# AGK – Acylglycerol kinase, Bos taurus [A6QR07]

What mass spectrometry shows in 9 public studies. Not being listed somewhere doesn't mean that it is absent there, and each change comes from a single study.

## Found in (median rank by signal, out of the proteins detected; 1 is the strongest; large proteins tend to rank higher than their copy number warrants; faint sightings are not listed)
* 8-12 cell embryo | #380 of 1600 (1 study)
* embryo | #430 of 1700 (1 study)
* 4-6 cell embryo | #500 of 1600 (1 study)
* kidney | #1300 of 5200 (1 study)
* arcuate nucleus | #1300 of 4300 (1 study)
* myoblasts | #1600 of 4800 (1 study)
* blastocyst | #1100 of 2200 (2 studies, 730 to 1500)
* anterior pituitary | #2000 of 3800 (1 study)
* granulosa cells | #2500 of 4100 (1 study)

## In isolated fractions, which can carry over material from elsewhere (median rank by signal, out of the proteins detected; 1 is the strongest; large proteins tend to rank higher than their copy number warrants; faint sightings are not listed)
* heart, mitochondria | #400 of 3500 (1 study)